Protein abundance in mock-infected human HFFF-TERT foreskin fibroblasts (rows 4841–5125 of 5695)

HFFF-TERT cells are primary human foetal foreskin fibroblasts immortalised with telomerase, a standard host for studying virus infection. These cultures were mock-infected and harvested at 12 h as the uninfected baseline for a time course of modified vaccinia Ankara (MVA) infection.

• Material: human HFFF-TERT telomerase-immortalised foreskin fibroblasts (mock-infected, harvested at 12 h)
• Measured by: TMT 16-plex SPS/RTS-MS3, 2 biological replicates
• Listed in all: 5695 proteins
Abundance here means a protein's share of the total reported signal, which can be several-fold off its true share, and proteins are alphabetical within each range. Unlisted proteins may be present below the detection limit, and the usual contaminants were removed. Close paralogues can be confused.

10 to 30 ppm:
• Acetyl-CoA carboxylase 2 (ACACB)
• Lysosomal acid phosphatase (ACP2)
• Actin-related protein 5 (ACTR5)
• 2-aminoethanethiol dioxygenase (ADO)
• Cytosolic carboxypeptidase 1 (AGTPBP1)
• Alpha-1,2-mannosyltransferase ALG9 (ALG9)
• Alpha-protein kinase 2 (ALPK2)
• Angiopoietin-related protein 2 (ANGPTL2)
• Ankyrin-1 (ANK1)
• AP-3 complex subunit mu-2 (AP3M2)
• DNA dC->dU-editing enzyme APOBEC-3F (APOBEC3F)
• Serine/threonine-protein kinase A-Raf (ARAF)
• Rho guanine nucleotide exchange factor 10-like protein (ARHGEF10L)
• ADP-ribosylation factor-like protein 15 (ARL15)
• Tether containing UBX domain for GLUT4 (ASPSCR1)
• Phospholipid-transporting ATPase IF (ATP11B)
• Ataxin-7-like protein 3 (ATXN7L3)
• Transcription regulator protein BACH1 (BACH1)
• Bcl-2-like protein 1 (BCL2L1)
• B-cell CLL/lymphoma 9-like protein (BCL9L)
• Biglycan (BGN)
• Bromodomain-containing protein 3 (BRD3)
• Breast cancer metastasis-suppressor 1 (BRMS1)
• C1GALT1-specific chaperone 1 (C1GALT1C1)
• Uncharacterized protein C3orf38 (C3orf38)
• Calmodulin-regulated spectrin-associated protein 1 (CAMSAP1)
• Calcyphosin (CAPS)
• Carnosine N-methyltransferase (CARNMT1)
• Cell division cycle protein 20 homolog (CDC20)
• Cdc42 effector protein 2 (CDC42EP2)
• Sororin (CDCA5)
• Cyclin-dependent kinase 17 (CDK17)
• Cyclin-dependent kinase 19 (CDK19)
• Cyclin-dependent kinase 7 (CDK7)
• Centromere protein L (CENPL)
• Centrosomal protein of 44 kDa (CEP44)
• Centrosomal protein of 89 kDa (CEP89)
• Rab proteins geranylgeranyltransferase component A 2 (CHML)
• Protein Churchill (CHURC1)
• Lipid scramblase CLPTM1L (CLPTM1L)
• COX assembly mitochondrial protein homolog (CMC1)
• C-Maf-inducing protein (CMIP)
• COMM domain-containing protein 2 (COMMD2)
• Coronin-2A (CORO2A)
• Coronin-2B (CORO2B)
• Cyclic AMP-responsive element-binding protein 1 (CREB1)
• Peroxisomal carnitine O-octanoyltransferase (CROT)
• CREB-regulated transcription coactivator 1 (CRTC1)
• Cullin-7 (CUL7)
• Protein CUSTOS (CUSTOS)
• Discoidin, CUB and LCCL domain-containing protein 1 (DCBLD1)
• Triacylglycerol hydrolase DDHD2 (DDHD2)
• ATP-dependent RNA helicase DDX25 (DDX25)
• C-myc promoter-binding protein (DENND4A)
• Diacylglycerol kinase eta (DGKH)
• Probable ATP-dependent RNA helicase DHX35 (DHX35)
• Divergent protein kinase domain 2A (DIPK2A)
• DmX-like protein 1 (DMXL1)
• Dynein axonemal heavy chain 6 (DNAH6)
• DnaJ homolog subfamily C member 21 (DNAJC21)
• Deoxyribonuclease-1-like 1 (DNASE1L1)
• Dedicator of cytokinesis protein 9 (DOCK9)
• Docking protein 1 (DOK1)
• Protein DPCD (DPCD)
• Zinc finger protein DPF3 (DPF3)
• Dermatan-sulfate epimerase (DSE)
• tRNA-uridine aminocarboxypropyltransferase 1 (DTWD1)
• ER degradation-enhancing alpha-mannosidase-like protein 1 (EDEM1)
• Histone-lysine N-methyltransferase EHMT1 (EHMT1)
• Echinoderm microtubule-associated protein-like 3 (EML3)
• General transcription and DNA repair factor IIH helicase subunit XPD (ERCC2)
• Fatty acid desaturase 3 (FADS3)
• Adrenodoxin, mitochondrial (FDX1)
• FAD synthase (FLAD1)
• Vascular endothelial growth factor receptor 3 (FLT4)
• Follistatin (FST)
• N-acetylgalactosamine-6-sulfatase (GALNS)
• Polypeptide N-acetylgalactosaminyltransferase 10 (GALNT10)
• Glycerophosphodiester phosphodiesterase 1 (GDE1)
• Glutamine--fructose-6-phosphate aminotransferase [isomerizing] 2 (GFPT2)
• Vitamin K-dependent gamma-carboxylase (GGCX)
• Glutathione hydrolase 7 (GGT7)
• Guanine nucleotide-binding protein subunit beta-like protein 1 (GNB1L)
• G patch domain-containing protein 4 (GPATCH4)
• General transcription factor IIH subunit 2 (GTF2H2)
• Histone H3.2 (H3C15)
• E3 ubiquitin-protein ligase HECW2 (HECW2)
• Transcription factor HIVEP2 (HIVEP2)
• Alpha-L-iduronidase (IDUA)
• Interferon-induced 35 kDa protein (IFI35)
• Intraflagellar transport protein 172 homolog (IFT172)
• Insulin-like growth factor-binding protein 3 (IGFBP3)
• Insulin receptor (INSR)
• Interferon regulatory factor 2 (IRF2)
• Interferon-stimulated 20 kDa exonuclease-like 2 (ISG20L2)
• Inositol-3-phosphate synthase 1 (ISYNA1)
• T-cell immunomodulatory protein (ITFG1)
• Integrin beta-like protein 1 (ITGBL1)
• Junctional adhesion molecule C (JAM3)
• Probable JmjC domain-containing histone demethylation protein 2C (JMJD1C)
• Lysine-specific demethylase 6A (KDM6A)
• Kinesin-associated protein 3 (KIFAP3)
• Histone-lysine N-methyltransferase 2A (KMT2A)
• Dolichyl-diphosphooligosaccharide--protein glycosyltransferase subunit KCP2 (KRTCAP2)
• Kynurenine--oxoglutarate transaminase 1 (KYAT1)
• Layilin (LAYN)
• Lysocardiolipin acyltransferase 1 (LCLAT1)
• Leukocyte receptor cluster member 8 (LENG8)
• RNA polymerase-associated protein LEO1 (LEO1)
• Protein lin-54 homolog (LIN54)
• Protein lin-7 homolog A (LIN7A)
• Leucine-rich repeat and calponin homology domain-containing protein 4 (LRCH4)
• Leucine-rich repeats and immunoglobulin-like domains protein 2 (LRIG2)
• Leucine-rich repeat and WD repeat-containing protein 1 (LRWD1)
• E3 ubiquitin-protein transferase MAEA (MAEA)
• Glycoprotein endo-alpha-1,2-mannosidase (MANEA)
• Mitogen-activated protein kinase kinase kinase 6 (MAP3K6)
• Mitogen-activated protein kinase 7 (MAPK7)
• MAU2 chromatid cohesion factor homolog (MAU2)
• Methyl-CpG-binding domain protein 1 (MBD1)
• MAP3K12-binding inhibitory protein 1 (MBIP)
• Mediator of RNA polymerase II transcription subunit 16 (MED16)
• Mediator of RNA polymerase II transcription subunit 18 (MED18)
• Protein-L-histidine N-pros-methyltransferase (METTL9)
• MAX gene-associated protein (MGA)
• Uroporphyrinogen-III synthase (Mgu)
• [F-actin]-monooxygenase MICAL2 (MICAL2)
• Mixed lineage kinase domain-like protein (MLKL)
• Protein MMS22-like (MMS22L)
• Meiotic nuclear division protein 1 homolog (MND1)
• DNA-3-methyladenine glycosylase (MPG)
• Mas-related G-protein coupled receptor member F (MRGPRF)
• Large ribosomal subunit protein mL53 (MRPL53)
• Small ribosomal subunit protein uS14m (MRPS14)
• Small ribosomal subunit protein bS18m (MRPS18C)
• Methionyl-tRNA formyltransferase, mitochondrial (MTFMT)
• Myotubularin-related protein 12 (MTMR12)
• Mitochondrial transcription rescue factor 1 (MTRES1)
• Metaxin-3 (MTX3)
• NAC-alpha domain-containing protein 1 (NACAD)
• NAD kinase 2, mitochondrial (NADK2)
• Alpha-N-acetylgalactosaminidase (NAGA)
• NADH dehydrogenase [ubiquinone] 1 beta subcomplex subunit 6 (NDUFB6)
• Nectin-3 (NECTIN3)
• Nuclear envelope integral membrane protein 1 (NEMP1)
• Sialidase-1 (NEU1)
• NHS-like protein 3 (NHSL3)
• Nucleolar protein 12 (NOL12)
• NTF2-related export protein 1 (NXT1)
• Protein odr-4 homolog (ODR4)
• Oxysterol-binding protein-related protein 6 (OSBPL6)
• tRNA N6-adenosine threonylcarbamoyltransferase, mitochondrial (OSGEPL1)
• Phosphoprotein associated with glycosphingolipid-enriched microdomains 1 (PAG1)
• Polyadenylate-binding protein-interacting protein 2 (PAIP2)
• Partitioning defective 3 homolog (PARD3)
• Poly(ADP-ribose) glycohydrolase (PARG)
• Pre-B-cell leukemia transcription factor 1 (PBX1)
• mRNA (2'-O-methyladenosine-N(6)-)-methyltransferase (PCIF1)
• PCNA-associated factor (PCLAF)
• Protein piccolo (PCLO)
• Dual specificity calcium/calmodulin-dependent 3',5'-cyclic nucleotide phosphodiesterase 1C (PDE1C)
• PDZ domain-containing protein 11 (PDZD11)
• Peroxisomal targeting signal 1 receptor (PEX5)
• Serine/threonine-protein phosphatase PGAM5, mitochondrial (PGAM5)
• Geranylgeranyl transferase type-1 subunit beta (PGGT1B)
• Pleckstrin homology-like domain family A member 2 (PHLDA2)
• Protein PIMREG (PIMREG)
• Phosphatidylinositol 4-phosphate 5-kinase type-1 alpha (PIP5K1A)
• Phosphatidylinositol 4-phosphate 5-kinase type-1 gamma (PIP5K1C)
• 1-phosphatidylinositol 4,5-bisphosphate phosphodiesterase beta-4 (PLCB4)
• Phospholipase D1 (PLD1)
• Pleckstrin homology domain-containing family G member 3 (PLEKHG3)
• Xaa-Arg dipeptidase (PM20D2)
• Protein O-glucosyltransferase 1 (POGLUT1)
• DNA-directed RNA polymerases I, II, and III subunit RPABC2 (POLR2F)
• Periphilin-1 (PPHLN1)
• Protein phosphatase 1 regulatory subunit 3D (PPP1R3D)
• cAMP-dependent protein kinase catalytic subunit alpha (PRKACA)
• Protein kinase C iota type (PRKCI)
• Protein arginine N-methyltransferase 9 (PRMT9)
• Proline-rich protein 14 (PRR14)
• Pentatricopeptide repeat-containing protein 1, mitochondrial (PTCD1)
• Receptor-type tyrosine-protein phosphatase F (PTPRF)
• Receptor-type tyrosine-protein phosphatase mu (PTPRM)
• Receptor-type tyrosine-protein phosphatase S (PTPRS)
• Pentraxin-related protein PTX3 (PTX3)
• Queuine tRNA-ribosyltransferase catalytic subunit 1 (QTRT1)
• Ras-related protein Rab-33B (RAB33B)
• Ras-related protein Rab-4A (RAB4A)
• Ras-related protein Rab-9A (RAB9A)
• E3 ubiquitin-protein ligase RAD18 (RAD18)
• Helicase ARIP4 (RAD54L2)
• Ras association domain-containing protein 1 (RASSF1)
• RNA-binding motif protein, X-linked-like-3 (RBMXL3)
• Roquin-1 (RC3H1)
• Retinol dehydrogenase 14 (RDH14)
• Zinc finger protein Rlf (RLF)
• E3 ubiquitin-protein ligase RNF169 (RNF169)
• E3 ubiquitin-protein ligase RING2 (RNF2)
• Ribonuclease P protein subunit p40 (RPP40)
• Ribosomal protein S6 kinase alpha-5 (RPS6KA5)
• Pseudouridylate synthase RPUSD4, mitochondrial (RPUSD4)
• Ribosomal RNA processing protein 36 homolog (RRP36)
• Ribosomal RNA-processing protein 7 homolog A (RRP7A)
• Ribosomal RNA-processing protein 8 (RRP8)
• Probable ribosome biogenesis protein RLP24 (RSL24D1)
• Arginine/serine-rich coiled-coil protein 2 (RSRC2)
• RWD domain-containing protein 4 (RWDD4)
• Protein S100-A3 (S100A3)
• Histone deacetylase complex subunit SAP30 (SAP30)
• S phase cyclin A-associated protein in the endoplasmic reticulum (SCAPER)
• SEC14-like protein 1 (SEC14L1)
• Semaphorin-7A (SEMA7A)
• Serpin B7 (SERPINB7)
• Pigment epithelium-derived factor (SERPINF1)
• Solute carrier family 25 member 16 (SLC25A16)
• Proton-coupled zinc antiporter SLC30A1 (SLC30A1)
• Solute carrier family 35 member G2 (SLC35G2)
• Large neutral amino acids transporter small subunit 1 (SLC7A5)
• SWI/SNF-related matrix-associated actin-dependent regulator of chromatin subfamily D member 1 (SMARCD1)
• Histone-lysine N-methyltransferase SMYD3 (SMYD3)
• Spatacsin (SPG11)
• SLIT-ROBO Rho GTPase-activating protein 3 (SRGAP3)
• Sulfiredoxin-1 (SRXN1)
• RNA polymerase II subunit A C-terminal domain phosphatase SSU72 (SSU72)
• AMSH-like protease (STAMBPL1)
• CST complex subunit STN1 (STN1)
• Syntaxin-17 (STX17)
• Syntaxin-3 (STX3)
• Syntaxin-8 (STX8)
• Suppressor of fused homolog (SUFU)
• SUN domain-containing protein 1 (SUN1)
• Transcription elongation factor SPT4 (SUPT4H1)
• Surfeit locus protein 2 (SURF2)
• Telomere length regulation protein TEL2 homolog (TELO2)
• Telomerase protein component 1 (TEP1)
• THAP domain-containing protein 11 (THAP11)
• Thrombospondin-4 (THBS4)
• Acyl-coenzyme A thioesterase THEM4 (THEM4)
• Probable tRNA(His) guanylyltransferase (THG1L)
• Thiamine-triphosphatase (THTPA)
• Thymidine kinase 2, mitochondrial (TK2)
• Transmembrane protein 115 (TMEM115)
• Transmembrane protein 120A (TMEM120A)
• Transmembrane protein 126A (TMEM126A)
• Transmembrane protein 131 (TMEM131)
• Transmembrane protein 33 (TMEM33)
• Mechanosensitive cation channel TMEM63B (TMEM63B)
• Thioredoxin-related transmembrane protein 4 (TMX4)
• Tumor necrosis factor alpha-induced protein 8 (TNFAIP8)
• Tumor necrosis factor receptor superfamily member 11B (TNFRSF11B)
• Tumor necrosis factor receptor superfamily member 12A (TNFRSF12A)
• DNA topoisomerase 2-binding protein 1 (TOPBP1)
• TNF receptor-associated factor 3 (TRAF3)
• Transcriptional-regulating factor 1 (TRERF1)
• Tripartite motif-containing protein 2 (TRIM2)
• Tripartite motif-containing protein 5 (TRIM5)
• tRNA:m(4)X modification enzyme TRM13 homolog (TRMT13)
• Thiosulfate sulfurtransferase (TST)
• Tetratricopeptide repeat protein 13 (TTC13)
• Tetratricopeptide repeat protein 39C (TTC39C)
• Tubby-related protein 3 (TULP3)
• Gamma-taxilin (TXLNG)
• Ubiquitin-conjugating enzyme E2 T (UBE2T)
• Ubiquitin-protein ligase E3B (UBE3B)
• Upstream stimulatory factor 2 (USF2)
• Ubiquitin carboxyl-terminal hydrolase 3 (USP3)
• Ubiquitin carboxyl-terminal hydrolase 32 (USP32)
• UDP-glucuronic acid decarboxylase 1 (UXS1)
• Vacuolar ATPase assembly protein VMA12 (VMA12)
• tRNA (guanine-N(7)-)-methyltransferase non-catalytic subunit WDR4 (WDR4)
• WD repeat-containing protein 62 (WDR62)
• WD repeat-containing protein 89 (WDR89)
• ATPase WRNIP1 (WRNIP1)
• E3 ubiquitin-protein ligase XIAP (XIAP)
• Protein YIF1B (YIF1B)
• Threonylcarbamoyl-AMP synthase (YRDC)
• Zinc finger CCHC domain-containing protein 3 (ZCCHC3)
• Zinc finger E-box-binding homeobox 2 (ZEB2)
• Zinc finger protein 106 (ZNF106)
• Zinc finger protein 148 (ZNF148)
• Zinc finger protein 277 (ZNF277)
• Zinc finger protein 644 (ZNF644)
• Zinc-regulated GTPase metalloprotein activator 1A (ZNG1A)
• Zinc finger SWIM domain-containing protein 8 (ZSWIM8)